Protein abundance in a pooled Saccharomyces cerevisiae triple-knockout standard (Δmet6, Δpfk2, Δura2) (rows 1–483 of 2418)

Baker's yeast strains lacking MET6 (methionine synthase), PFK2 (a phosphofructokinase subunit) or URA2 (the first enzyme of pyrimidine synthesis) were digested, each labelled with one of three mass-shifted TMTpro tag variants and pooled in equal amounts. The pools were measured by multiplexed data-independent acquisition (plexDIA), so the whole-cell profile here averages over all three knockout strains. The standard is designed to benchmark multiplexed quantification, because each deleted protein should be missing only from its own channel.

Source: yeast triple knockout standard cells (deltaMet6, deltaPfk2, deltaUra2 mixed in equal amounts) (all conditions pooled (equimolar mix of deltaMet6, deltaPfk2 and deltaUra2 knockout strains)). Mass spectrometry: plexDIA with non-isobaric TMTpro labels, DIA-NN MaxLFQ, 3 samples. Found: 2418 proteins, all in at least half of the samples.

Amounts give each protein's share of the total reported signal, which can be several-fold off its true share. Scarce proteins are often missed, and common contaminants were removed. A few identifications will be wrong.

TDH3 | 5.3%
TEF1 | 2.5%
ENO2 | 2.3%
ADH1 | 2.2%
CDC19 | 2%
SSA1 | 1.9%
HSP26 | 1.8%
ENO1 | 1.8%
GPM1 | 1.7%
PGK1 | 1.6%
FBA1 | 1.6%
SSA2 | 1.4%
PDC1 | 1.3%
TPI1 | 1.2%
HSP82 | 1.1%
TDH1 | 0.81%
POR1 | 0.75%
HSC82 | 0.72%
HSP150 | 0.65%
ADH2 | 0.63%
CPR1 | 0.63%
TSA1 | 0.63%
AHP1 | 0.57%
TDH2 | 0.49%
PGI1 | 0.49%
ACT1 | 0.47%
ATP1 | 0.47%
ZEO1 | 0.46%
SSB2 | 0.41%
ATP2 | 0.39%
ALD4 | 0.38%
ADE6 | 0.37%
EFT1 | 0.36%
UBA1 | 0.35%
PET9 | 0.35%
RGI2 | 0.34%
SSC1 | 0.34%
SSE1 | 0.34%
CIT1 | 0.33%
SSA4 | 0.32%
ACO1 | 0.32%
ACS1 | 0.31%
HSP104 | 0.31%
PMA1 | 0.3%
RPS24A | 0.29%
SOD1 | 0.29%
ECM29 | 0.28%
IPP1 | 0.28%
YNK1 | 0.27%
RPS1A | 0.27%
TSL1 | 0.27%
HSP60 | 0.27%
LSP1 | 0.27%
HSP12 | 0.27%
ATP20 | 0.26%
MDJ1 | 0.26%
HYP2 | 0.25%
HXK2 | 0.25%
TIF1 | 0.25%
YEF3 | 0.25%
PBI2 | 0.24%
ASC1 | 0.24%
RPL22A | 0.23%
BMH2 | 0.23%
RPS7B | 0.23%
RPL8B | 0.23%
TRX2 | 0.23%
URA2 | 0.23%
RPS4A | 0.22%
GPD1 | 0.22%
RPL4A | 0.22%
RPL13B | 0.22%
PNC1 | 0.22%
EFB1 | 0.22%
OM45 | 0.22%
COF1 | 0.22%
GRE1 | 0.21%
MLS1 | 0.21%
RPS9B | 0.21%
RPL19A | 0.21%
RPL15A | 0.21%
RPL3 | 0.21%
ACH1 | 0.2%
CAM1 | 0.2%
BGL2 | 0.2%
HXK1 | 0.2%
RPL31A | 0.2%
RPL5 | 0.2%
RPS16A | 0.19%
SHM2 | 0.19%
NAP1 | 0.19%
NDI1 | 0.19%
GSP1 | 0.19%
RPL18A | 0.19%
RPS0B | 0.19%
CYC1 | 0.18%
SSA3 | 0.18%
RPL28 | 0.18%
RPL10 | 0.18%
RPS10A | 0.18%
RPL9B | 0.18%
HHT1 | 0.18%
STI1 | 0.18%
GLK1 | 0.18%
RPS31 | 0.18%
TMA19 | 0.17%
RPS11A | 0.17%
RPS20 | 0.17%
RPS29A | 0.17%
RPS19A | 0.17%
ICL1 | 0.17%
DPH1 | 0.17%
SFC1 | 0.17%
RPS6A | 0.17%
TY1B-DR4 | 0.17%
RPL42A | 0.17%
RPS22A | 0.17%
RPL11A | 0.16%
RPL32 | 0.16%
RPL14B | 0.16%
RPS18A | 0.16%
EGD2 | 0.16%
RPL17A | 0.16%
RPL2A | 0.16%
HTA1 | 0.16%
RPS5 | 0.16%
PSA1 | 0.16%
YCP4 | 0.16%
MSC1 | 0.16%
VMA1 | 0.16%
HSP42 | 0.16%
RPS8A | 0.15%
MDH1 | 0.15%
PST2 | 0.15%
RPS14B | 0.15%
UGP1 | 0.15%
RPL7A | 0.15%
STM1 | 0.15%
SAH1 | 0.15%
RNR2 | 0.15%
ADK1 | 0.15%
MMF1 | 0.15%
RPL24A | 0.15%
RPL1A | 0.15%
ILV5 | 0.15%
IDH1 | 0.15%
SIP18 | 0.15%
ARF1 | 0.15%
RPS12 | 0.15%
MIR1 | 0.14%
COR1 | 0.14%
TEF4 | 0.14%
TKL1 | 0.14%
PFK2 | 0.14%
PIL1 | 0.14%
RPS2 | 0.14%
RPS7A | 0.14%
RPS28B | 0.14%
SSZ1 | 0.14%
RPS3 | 0.14%
MBF1 | 0.14%
QCR2 | 0.14%
LPD1 | 0.14%
RPP2B | 0.13%
GLN1 | 0.13%
HTB1 | 0.13%
RPS25B | 0.13%
IDP2 | 0.13%
URA1 | 0.13%
RPL43A | 0.13%
RPL36B | 0.13%
RPS17A | 0.13%
ADY2 | 0.13%
RPL25 | 0.13%
RPS26A | 0.13%
RNR4 | 0.13%
ECM33 | 0.13%
RPL35A | 0.13%
RPL20A | 0.13%
RPL23A | 0.13%
RPP2A | 0.13%
FUM1 | 0.13%
RPL12A | 0.12%
WTM1 | 0.12%
PGM2 | 0.12%
HSP10 | 0.12%
GND1 | 0.12%
YNL134C | 0.12%
FPR1 | 0.12%
PYC1 | 0.12%
RPS27A | 0.12%
TPS1 | 0.12%
PFK1 | 0.12%
KGD1 | 0.12%
FAA1 | 0.12%
GPP1 | 0.12%
NCE102 | 0.12%
VPS4 | 0.12%
DPS1 | 0.11%
HBT1 | 0.11%
ARC1 | 0.11%
ZUO1 | 0.11%
RPS23A | 0.11%
RPL33A | 0.11%
SIS1 | 0.11%
RPL26B | 0.11%
NQM1 | 0.11%
RPL38 | 0.11%
YGP1 | 0.11%
RPS13 | 0.11%
RPP0 | 0.11%
RPS1B | 0.1%
PDI1 | 0.1%
RIB4 | 0.1%
ADE17 | 0.1%
RPL34B | 0.1%
NAM9 | 0.1%
RPL16B | 0.1%
OLA1 | 0.1%
ALD6 | 0.1%
PAB1 | 0.1%
RPL27A | 0.1%
CPR6 | 0.099%
PCK1 | 0.099%
SUB2 | 0.099%
THS1 | 0.098%
RVB1 | 0.098%
RPP1B | 0.097%
SPG1 | 0.096%
PEP4 | 0.096%
CDC48 | 0.095%
RTN2 | 0.095%
STF1 | 0.094%
KAR2 | 0.094%
CTT1 | 0.093%
RVS167 | 0.092%
RPS15 | 0.092%
VMA2 | 0.092%
SUP35 | 0.092%
GUT2 | 0.089%
RPL30 | 0.088%
TRX1 | 0.087%
RPL21B | 0.086%
RPS29B | 0.085%
HHF1 | 0.085%
MCR1 | 0.085%
KGD2 | 0.084%
EGD1 | 0.084%
SSB1 | 0.083%
FAS2 | 0.083%
OYE2 | 0.082%
HXT5 | 0.082%
BMH1 | 0.082%
MRH1 | 0.082%
GUS1 | 0.082%
ABF2 | 0.082%
SEC53 | 0.081%
AYR1 | 0.081%
GVP36 | 0.08%
HOM6 | 0.08%
RPL6A | 0.08%
OM14 | 0.08%
IDH2 | 0.079%
FPR3 | 0.079%
YOP1 | 0.079%
HOM2 | 0.078%
GUA1 | 0.077%
DCS1 | 0.077%
UBC4 | 0.077%
CPR5 | 0.077%
DUG1 | 0.076%
TFS1 | 0.076%
ERG13 | 0.076%
TAL1 | 0.076%
PRX1 | 0.076%
SBA1 | 0.075%
CCW14 | 0.075%
ARA1 | 0.075%
ALD3 | 0.074%
MET6 | 0.074%
HYR1 | 0.074%
ATP3 | 0.073%
ADH3 | 0.073%
SOD2 | 0.073%
YDR341C | 0.072%
CRP1 | 0.071%
CCP1 | 0.071%
VMA4 | 0.071%
AAT2 | 0.071%
GTT1 | 0.071%
FBP1 | 0.071%
POT1 | 0.07%
ASN1 | 0.07%
SPE3 | 0.07%
RPL37B | 0.07%
SSD1 | 0.07%
THR4 | 0.07%
RPL6B | 0.069%
INH1 | 0.069%
SES1 | 0.069%
CAR2 | 0.068%
GLT1 | 0.068%
QCR6 | 0.068%
TRP5 | 0.067%
CYS3 | 0.066%
SFB2 | 0.065%
KRS1 | 0.064%
DED81 | 0.064%
DAK1 | 0.064%
VMA10 | 0.064%
SGT2 | 0.063%
GPH1 | 0.063%
QCR7 | 0.062%
SDH1 | 0.062%
SSE2 | 0.062%
ADE3 | 0.062%
SCO1 | 0.062%
GDH2 | 0.062%
ERG20 | 0.061%
CAR1 | 0.061%
YMR226C | 0.06%
GND2 | 0.06%
UGA1 | 0.06%
SOL4 | 0.059%
BFR1 | 0.059%
TKL2 | 0.059%
RTC3 | 0.058%
GRX1 | 0.058%
ILS1 | 0.058%
MSD1 | 0.058%
LAT1 | 0.058%
CPR3 | 0.058%
ERG10 | 0.058%
GCN1 | 0.058%
NPL3 | 0.058%
YRA1 | 0.057%
FAS1 | 0.057%
BAT2 | 0.056%
SBP1 | 0.056%
TUB1 | 0.056%
PET10 | 0.055%
YPL225W | 0.055%
ARO8 | 0.055%
CDC60 | 0.055%
ADO1 | 0.055%
CWP1 | 0.055%
GNP1 | 0.055%
RPL8A | 0.054%
YMR099C | 0.054%
GRS1 | 0.054%
YHB1 | 0.053%
GAS1 | 0.052%
RPS0A | 0.052%
PDB1 | 0.052%
RTN1 | 0.052%
LEU4 | 0.052%
RPL37A | 0.052%
ATP5 | 0.052%
RPL9A | 0.052%
BCY1 | 0.052%
IDP1 | 0.051%
HRI1 | 0.051%
ADE57 | 0.051%
HAS1 | 0.051%
ARO4 | 0.051%
SDH2 | 0.051%
GLO1 | 0.05%
SHM1 | 0.05%
ABP1 | 0.049%
SAC6 | 0.049%
YRB1 | 0.049%
YPR1 | 0.049%
SAM1 | 0.048%
APE3 | 0.048%
HIS4 | 0.048%
PDA1 | 0.048%
GRE3 | 0.047%
MDH2 | 0.047%
TRR1 | 0.047%
ERG26 | 0.047%
GUK1 | 0.047%
TMA10 | 0.047%
SPG4 | 0.047%
IMD3 | 0.047%
ASN2 | 0.047%
RHO1 | 0.047%
ATP15 | 0.047%
RGI1 | 0.047%
FRD1 | 0.047%
CDC33 | 0.046%
GDH3 | 0.046%
ILV3 | 0.046%
ATP7 | 0.046%
URA8 | 0.046%
MRP8 | 0.046%
YDL124W | 0.046%
CIS3 | 0.045%
ADE13 | 0.045%
SEC13 | 0.045%
ACC1 | 0.045%
PCS60 | 0.045%
SSS1 | 0.045%
MIC60 | 0.044%
SFA1 | 0.044%
GLC3 | 0.044%
HXT6 | 0.044%
RPL16A | 0.044%
SEC14 | 0.044%
YNR034W-A | 0.044%
CHC1 | 0.044%
CYT1 | 0.043%
APE1 | 0.043%
CRH1 | 0.043%
GRE2 | 0.043%
PFY1 | 0.043%
HNT1 | 0.043%
CBR1 | 0.043%
YAT2 | 0.043%
GSY2 | 0.043%
TUB2 | 0.043%
ATP4 | 0.042%
PMI40 | 0.042%
ALA1 | 0.042%
NDE1 | 0.042%
HMF1 | 0.042%
TIF34 | 0.041%
SAG1 | 0.041%
PIM1 | 0.041%
DCS2 | 0.041%
SAR1 | 0.041%
CDS1 | 0.04%
HSP31 | 0.04%
PYP1 | 0.04%
SMT3 | 0.04%
TIF11 | 0.04%
PRC1 | 0.04%
RPS21A | 0.04%
CTA1 | 0.04%
YDJ1 | 0.04%
GRX2 | 0.04%
PRM15 | 0.039%
RDL1 | 0.039%
SRV2 | 0.039%
PRB1 | 0.038%
CYS4 | 0.038%
KAP123 | 0.038%
VAS1 | 0.038%
ILV6 | 0.038%
TY1A-MR1 | 0.037%
ATP17 | 0.037%
RPS30A | 0.037%
TYS1 | 0.037%
VMA13 | 0.037%
SER1 | 0.037%
NTF2 | 0.037%
SCS2 | 0.037%
PRE7 | 0.037%
PRD1 | 0.037%
CAT2 | 0.037%
YPT1 | 0.037%
PRO2 | 0.036%
YKT6 | 0.036%
SNX4 | 0.036%
AIM17 | 0.036%
AMS1 | 0.036%
YHR020W | 0.035%
LSC2 | 0.035%
VPS1 | 0.035%
URA7 | 0.035%
MTR4 | 0.034%
RIM1 | 0.034%
SUI1 | 0.034%
TUF1 | 0.034%
REE1 | 0.034%
GLR1 | 0.034%
ADE12 | 0.034%
ADE1 | 0.034%
YPR127W | 0.034%
ZPR1 | 0.033%
ISD11 | 0.033%
GCV3 | 0.033%
PRO3 | 0.033%
NSR1 | 0.033%

Glycolytic and fermentative enzymes such as GAPDH (TDH3), enolase, alcohol dehydrogenase and pyruvate kinase lead the list, together with elongation factor 1-alpha and Hsp70 and Hsp90 chaperones, as expected for yeast. Glucose-repressed proteins such as ADH2, ACS1 and ALD4, and stress proteins such as HSP26 and HSP104, are also prominent, which suggests the cultures were harvested after glucose had run low. Because three strains are pooled, MET6, PFK2 and URA2 each come from only two of the three strains. Values are each protein's share of the total measured intensity rather than absolute amounts, and the three replicates are technical repeats of one pooled sample.